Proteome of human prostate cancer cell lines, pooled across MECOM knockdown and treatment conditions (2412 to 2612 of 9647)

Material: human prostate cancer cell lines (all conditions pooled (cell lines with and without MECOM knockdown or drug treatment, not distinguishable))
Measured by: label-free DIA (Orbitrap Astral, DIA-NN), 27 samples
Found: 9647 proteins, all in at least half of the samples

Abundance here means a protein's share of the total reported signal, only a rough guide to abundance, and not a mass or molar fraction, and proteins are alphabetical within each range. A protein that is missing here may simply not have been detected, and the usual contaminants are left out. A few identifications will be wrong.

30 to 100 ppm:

| gene | name |
| --- | --- |
| AATF | Protein AATF |
| ABRAXAS2 | BRISC complex subunit Abraxas 2 |
| ADNP | Activity-dependent neuroprotector homeobox protein |
| ADPRS | ADP-ribosylhydrolase ARH3 |
| AFDN | Afadin |
| AGPS | Alkyldihydroxyacetonephosphate synthase, peroxisomal |
| AKAP17A | A-kinase anchor protein 17A |
| ANK3 | Ankyrin-3 |
| ANKHD1 | Ankyrin repeat and KH domain-containing protein 1 |
| AP3D1 | AP-3 complex subunit delta-1 |
| ARFGEF1 | Brefeldin A-inhibited guanine nucleotide-exchange protein 1 |
| ARL6IP4 | ADP-ribosylation factor-like protein 6-interacting protein 4 |
| ARMC10 | Armadillo repeat-containing protein 10 |
| ASH2L | Set1/Ash2 histone methyltransferase complex subunit ASH2 |
| ATP6V1C1 | V-type proton ATPase subunit C 1 |
| ATP6V1D | V-type proton ATPase subunit D |
| BABAM1 | BRISC and BRCA1-A complex member 1 |
| BAIAP2L1 | BAR/IMD domain-containing adapter protein 2-like 1 |
| BCAM | Basal cell adhesion molecule |
| BRAP | BRCA1-associated protein |
| BUD31 | Protein BUD31 homolog |
| C8orf33 | UPF0488 protein C8orf33 |
| CALB2 | Calretinin |
| CAST | Calpastatin |
| CCDC51 | Mitochondrial potassium channel |
| CDC40 | Pre-mRNA-processing factor 17 |
| CDK11B | Cyclin-dependent kinase 11B |
| CDK9 | Cyclin-dependent kinase 9 |
| CHAF1B | Chromatin assembly factor 1 subunit B |
| CHAMP1 | Chromosome alignment-maintaining phosphoprotein 1 |
| CLINT1 | Clathrin interactor 1 |
| COMMD2 | COMM domain-containing protein 2 |
| COX20 | Cytochrome c oxidase assembly protein COX20, mitochondrial |
| COX6B1 | Cytochrome c oxidase subunit 6B1 |
| CPSF1 | Cleavage and polyadenylation specificity factor subunit 1 |
| CRELD2 | Protein disulfide isomerase CRELD2 |
| CT45A8/CT45A9/CT45A2 | Cancer/testis antigen family 45 member A8 |
| CTSH | Pro-cathepsin H |
| CUL2 | Cullin-2 |
| CWC27 | Spliceosome-associated protein CWC27 homolog |
| DBR1 | Lariat debranching enzyme |
| DDX52 | Probable ATP-dependent RNA helicase DDX52 |
| DDX55 | ATP-dependent RNA helicase DDX55 |
| DHX36 | ATP-dependent DNA/RNA helicase DHX36 |
| DIMT1 | Dimethyladenosine transferase |
| DNPEP | Aspartyl aminopeptidase |
| DUSP3 | Dual specificity protein phosphatase 3 |
| EHD1 | EH domain-containing protein 1 |
| EIF2B3 | Translation initiation factor eIF2B subunit gamma |
| ERAL1 | GTPase Era, mitochondrial |
| ERBIN | Erbin |
| EXOSC3 | Exosome complex component RRP40 |
| FDFT1 | Squalene synthase |
| FERMT2 | Fermitin family homolog 2 |
| FLAD1 | FAD synthase |
| FYTTD1 | UAP56-interacting factor |
| GADD45GIP1 | Large ribosomal subunit protein mL64 |
| GALNT7 | N-acetylgalactosaminyltransferase 7 |
| GCA | Grancalcin |
| GCLM | Glutamate--cysteine ligase regulatory subunit |
| GET4 | Golgi to ER traffic protein 4 homolog |
| GPATCH4 | G patch domain-containing protein 4 |
| GPKOW | G-patch domain and KOW motifs-containing protein |
| GPT2 | Alanine aminotransferase 2 |
| GTF3C1 | General transcription factor 3C polypeptide 1 |
| GTF3C2 | General transcription factor 3C polypeptide 2 |
| HAGH | Hydroxyacylglutathione hydrolase, mitochondrial |
| HEXA | Beta-hexosaminidase subunit alpha |
| HGF | Hepatocyte growth factor |
| HGH1 | Protein HGH1 homolog |
| HINT3 | Adenosine 5'-monophosphoramidase HINT3 |
| HMGCS1 | Hydroxymethylglutaryl-CoA synthase, cytoplasmic |
| HNRNPLL | Heterogeneous nuclear ribonucleoprotein L-like |
| HTRA2 | Serine protease HTRA2, mitochondrial |
| ILK | Scaffold protein ILK |
| IRF2BP2 | Interferon regulatory factor 2-binding protein 2 |
| ITPK1 | Inositol-tetrakisphosphate 1-kinase |
| KIF20B | Kinesin-like protein KIF20B |
| KLC1 | Kinesin light chain 1 |
| LARS2 | Leucine--tRNA ligase, mitochondrial |
| LAS1L | Ribosomal biogenesis protein LAS1L |
| LCMT2 | tRNA wybutosine-synthesizing protein 4 |
| LDB1 | LIM domain-binding protein 1 |
| LEO1 | RNA polymerase-associated protein LEO1 |
| LIN7C | Protein lin-7 homolog C |
| LMCD1 | LIM and cysteine-rich domains protein 1 |
| LRPAP1 | Alpha-2-macroglobulin receptor-associated protein |
| M6PR | Cation-dependent mannose-6-phosphate receptor |
| MAPK3 | Mitogen-activated protein kinase 3 |
| METTL1 | tRNA (guanine-N(7)-)-methyltransferase |
| MFAP1 | Microfibrillar-associated protein 1 |
| MME | Neprilysin |
| MORC2 | ATPase MORC2 |
| MPDU1 | Mannose-P-dolichol utilization defect 1 protein |
| MPHOSPH10 | U3 small nucleolar ribonucleoprotein protein MPP10 |
| MPHOSPH6 | M-phase phosphoprotein 6 |
| MPI | Mannose-6-phosphate isomerase |
| MRPL28 | Large ribosomal subunit protein bL28m |
| MRPL35 | Large ribosomal subunit protein bL35m |
| MRPS33 | Small ribosomal subunit protein mS33 |
| MT-ND4 | NADH-ubiquinone oxidoreductase chain 4 |
| NDRG1 | Protein NDRG1 |
| NDUFB1 | NADH dehydrogenase [ubiquinone] 1 beta subcomplex subunit 1 |
| NELFE | Negative elongation factor E |
| NHSL3 | NHS-like protein 3 |
| NMD3 | 60S ribosomal export protein NMD3 |
| NOL11 | Nucleolar protein 11 |
| NPC2 | NPC intracellular cholesterol transporter 2 |
| NPLOC4 | Nuclear protein localization protein 4 homolog |
| NPTN | Neuroplastin |
| NRDC | Nardilysin |
| NT5C | 5'(3')-deoxyribonucleotidase, cytosolic type |
| NUDT16 | U8 snoRNA-decapping enzyme |
| NUDT3 | Diphosphoinositol polyphosphate phosphohydrolase 1 |
| NUDT9 | ADP-ribose pyrophosphatase, mitochondrial |
| NUMB | Protein numb homolog |
| NUP35 | Nucleoporin NUP35 |
| PAIP1 | Polyadenylate-binding protein-interacting protein 1 |
| PAK1IP1 | p21-activated protein kinase-interacting protein 1 |
| PAWR | PRKC apoptosis WT1 regulator protein |
| PCF11 | Pre-mRNA cleavage complex 2 protein Pcf11 |
| PCYOX1L | Prenylcysteine oxidase 1-like |
| PDIA5 | Protein disulfide-isomerase A5 |
| PITHD1 | PITH domain-containing protein 1 |
| PITRM1 | Presequence protease, mitochondrial |
| PKN2 | Serine/threonine-protein kinase N2 |
| POLR1A | DNA-directed RNA polymerase I subunit RPA1 |
| POLR1F | DNA-directed RNA polymerase I subunit RPA43 |
| PPIL4 | Peptidyl-prolyl cis-trans isomerase-like 4 |
| PPP1R8 | Nuclear inhibitor of protein phosphatase 1 |
| PPP2R5E | Serine/threonine-protein phosphatase 2A 56 kDa regulatory subunit epsilon isoform |
| PPP4R3A | Serine/threonine-protein phosphatase 4 regulatory subunit 3A |
| PRAF2 | PRA1 family protein 2 |
| PSMG2 | Proteasome assembly chaperone 2 |
| PTGR2 | Prostaglandin reductase 2 |
| PTK2 | Focal adhesion kinase 1 |
| PTK7 | Inactive tyrosine-protein kinase 7 |
| PTPMT1 | Phosphatidylglycerophosphatase and protein-tyrosine phosphatase 1 |
| PUM1 | Pumilio homolog 1 |
| PWP1 | Periodic tryptophan protein 1 homolog |
| QRICH2 | Glutamine-rich protein 2 |
| RAB4A | Ras-related protein Rab-4A |
| RAB9A | Ras-related protein Rab-9A |
| RABGGTA | Geranylgeranyl transferase type-2 subunit alpha |
| RALA | Ras-related protein Ral-A |
| RAP1GDS1 | Rap1 GTPase-GDP dissociation stimulator 1 |
| RBM15 | RNA-binding protein 15 |
| RCC1L | RCC1-like G exchanging factor-like protein |
| RFC1 | Replication factor C subunit 1 |
| RHOC | Rho-related GTP-binding protein RhoC |
| RIC8A | Chaperone Ric-8A |
| RMDN1 | Regulator of microtubule dynamics protein 1 |
| ROCK1 | Rho-associated protein kinase 1 |
| RPL37 | Large ribosomal subunit protein eL37 |
| RPP30 | Ribonuclease P protein subunit p30 |
| RRAGA | Ras-related GTP-binding protein A |
| RRAS | Ras-related protein R-Ras |
| RSF1 | Remodeling and spacing factor 1 |
| RTL8C | Retrotransposon Gag-like protein 8C |
| SAR1B | Small COPII coat GTPase SAR1B |
| SBNO1 | Protein strawberry notch homolog 1 |
| SCAMP2 | Secretory carrier-associated membrane protein 2 |
| SEC62 | Translocation protein SEC62 |
| SFXN2 | Sideroflexin-2 |
| SH3BGRL2 | SH3 domain-binding glutamic acid-rich-like protein 2 |
| SIN3A | Paired amphipathic helix protein Sin3a |
| SLBP | Histone RNA hairpin-binding protein |
| SLC25A24 | Mitochondrial adenyl nucleotide antiporter SLC25A24 |
| SLC4A1AP | Kanadaptin |
| SNUPN | Snurportin-1 |
| SPOP | Speckle-type POZ protein |
| STAG2 | Cohesin subunit SA-2 |
| STK3 | Serine/threonine-protein kinase 3 |
| STXBP2 | Syntaxin-binding protein 2 |
| SUPT4H1 | Transcription elongation factor SPT4 |
| SUPT5H | Transcription elongation factor SPT5 |
| SUPT6H | Transcription elongation factor SPT6 |
| SURF6 | Surfeit locus protein 6 |
| TCAF1 | TRPM8 channel-associated factor 1 |
| THOC5 | THO complex subunit 5 |
| THOC6 | THO complex subunit 6 |
| THUMPD1 | THUMP domain-containing protein 1 |
| TJP2 | Tight junction protein 2 |
| TMEM97 | Sigma intracellular receptor 2 |
| TMT1A | Thiol S-methyltransferase TMT1A |
| TOM1L1 | TOM1-like protein 1 |
| TRIQK | Triple QxxK/R motif-containing protein |
| TRNT1 | CCA tRNA nucleotidyltransferase 1, mitochondrial |
| TRUB1 | Pseudouridylate synthase TRUB1 |
| TSPAN3 | Tetraspanin-3 |
| TTC21A | Tetratricopeptide repeat protein 21A |
| TYMS | Thymidylate synthase |
| UBE2O | (E3-independent) E2 ubiquitin-conjugating enzyme |
| UBXN7 | UBX domain-containing protein 7 |
| UNG | Uracil-DNA glycosylase |
| USP9X | Ubiquitin carboxyl-terminal hydrolase 9X |
| UTP15 | U3 small nucleolar RNA-associated protein 15 homolog |
| VPS36 | Vacuolar protein-sorting-associated protein 36 |
| WASL | Actin nucleation-promoting factor WASL |
| WTAP | Pre-mRNA-splicing regulator WTAP |
| YJU2 | Splicing factor YJU2 |